# Arabidopsis thaliana MDIS1-interacting receptor like kinase 2 (MIK2) [Q8VZG8]

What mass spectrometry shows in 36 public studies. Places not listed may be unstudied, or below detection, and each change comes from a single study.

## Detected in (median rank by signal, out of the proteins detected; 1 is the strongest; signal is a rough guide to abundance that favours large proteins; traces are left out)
leaf epidermis: rank 940 of 3700 (1 study)
leaf epidermis (Arabidopsis thaliana with Fusarium graminearum): rank 1600 of 3600 (1 study)
root: rank 2300 of 7600 (3 studies, 1100 to 2900)
shoot: rank 1800 of 4400 (5 studies, 230 to 3600)
seedling: rank 2000 of 4900 (9 studies, middle half 1800 to 3500)
whole plant: rank 1900 of 4600 (5 studies, 1300 to 2400)
leaf: rank 2000 of 3700 (3 studies, 1700 to 2500)
cultured cells: rank 2700 of 5100 (2 studies, 1800 to 3600)
rosette: rank 2800 of 4600 (2 studies, 2400 to 3300)

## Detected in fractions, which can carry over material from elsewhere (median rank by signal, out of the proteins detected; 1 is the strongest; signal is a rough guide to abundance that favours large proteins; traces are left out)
cultured cells, clathrin-coated vesicles: rank 100 of 3400 (1 study)
root, plasma membrane: rank 460 of 4800 (1 study)
leaf, membranes: rank 330 of 1500 (1 study)

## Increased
phosphite vs phosphate-starved, in Arabidopsis thaliana suspension cell cultures: 1.7× (n=4)
simultaneous copper and iron deficiency vs control, in rosette leaves of hydroponically grown Arabidopsis thaliana Col-0 plants: quantified only in Cu+Fe deficiency (n=4)
pNHP1 line vs wild type, in leaves of 28-day-old Arabidopsis thaliana plants: 6.1× (n=3)
pNHP2 line vs wild type, in leaves of 28-day-old Arabidopsis thaliana plants: 5.8× (n=3)
lhy cca1 mutant vs wild type, both at 15 min twilight, in rosettes of Arabidopsis thaliana Col-0 plants grown in 12 h light/12 h dark: 1.7× (n=4)
lhy cca1 mutant vs wild type, both at 60 min twilight, in rosettes of Arabidopsis thaliana Col-0 plants grown in 12 h light/12 h dark: 1.9× (n=4)
snap33-1 mutant vs wild type, in 12-day-old Arabidopsis thaliana seedlings: 2.1× (n=3)
var1-1 mutant vs wild type, under cold stress at 12 °C, in whole Arabidopsis thaliana plants: 2.6× (n=3)
proUBQ10::sfGFP-MfnG (OMY-producing) vs wild type, in shoots of 14-day-old Arabidopsis thaliana seedlings grown on MS Gelzan plates: 1.6× (n=3)
nitrogen starvation vs control with nitrogen, in Arabidopsis thaliana Col-0 plants: 1.9× (n=4)
carbon starvation vs control with carbon, in atg5 knockout, in Arabidopsis thaliana plants: 1.7× (n=4)
nitrogen starvation vs control with nitrogen, in atg5 knockout, in Arabidopsis thaliana plants: 2.5× (n=4)
nitrogen starvation vs control with nitrogen, in atg7 knockout, in Arabidopsis thaliana plants: 2.8× (n=4); this study has 2 more such comparisons

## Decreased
phosphate vs phosphite, in Arabidopsis thaliana suspension cell cultures: 1.7× (n=4)

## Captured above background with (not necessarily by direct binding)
FER-GFP pull-down vs Lti6b-GFP pull-down, untreated, in anti-GFP pull-downs from rosettes of 5-week-old Arabidopsis thaliana Col-0 plants: quantified only in FER untreated (n=4)
YFP-RH3 pull-down vs untransformed control, Pst DC3000 hrcC- inoculated, in anti-GFP pull-downs from leaves of adult Arabidopsis thaliana plants inoculated with Pseudomonas syringae pv. tomato DC3000 hrcC-: 6× (n=3)
AHA-labelled click enrichment vs no-AHA control, in click-enriched newly synthesized proteins from Arabidopsis thaliana seedlings: 3.4× (n=4)

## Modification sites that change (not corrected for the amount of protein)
K998 ubiquitination (K-ε-GG) (Q8VZG8): dexamethasone (10 µM, 6 h, VND7 induction) vs mock, in VND7-VP16-GR line, in 10-day-old Arabidopsis thaliana seedlings: 1.5× lower (n=4)
T745 phosphorylation (Q8VZG8): phosphite vs phosphate-starved, in Arabidopsis thaliana suspension cell cultures: 24× higher (n=3)